Title: Plasma lipids in young versus adult male C57BL/6 mice on chow

Plasma lipids were compared between young (8-12 weeks) and adult (24-28 weeks) male C57BL/6 mice kept on the same standard chow diet. Samples were taken after a four-hour fast at three times of day, extracted with an automated MTBE/methanol liquid-liquid extraction, and measured by untargeted reversed-phase LC-MS.

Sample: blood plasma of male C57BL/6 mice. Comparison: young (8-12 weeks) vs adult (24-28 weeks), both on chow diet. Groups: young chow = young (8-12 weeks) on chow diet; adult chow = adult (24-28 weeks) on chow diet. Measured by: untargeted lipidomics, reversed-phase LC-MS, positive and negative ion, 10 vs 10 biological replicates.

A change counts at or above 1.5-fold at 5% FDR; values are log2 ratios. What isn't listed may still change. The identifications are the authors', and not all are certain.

Of 204 compounds tested, none was higher and 1 lower in “young chow” than in “adult chow”.

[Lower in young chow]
metabolite	log2 ratio
PS 18:3_18:0	-0.7

Age had almost no detectable effect on the plasma lipids measured here. The single lower species, PS 18:3_18:0, differs only modestly and varies considerably among the adult mice. The young and adult mice were separate cohorts, so housing and diet history may also contribute.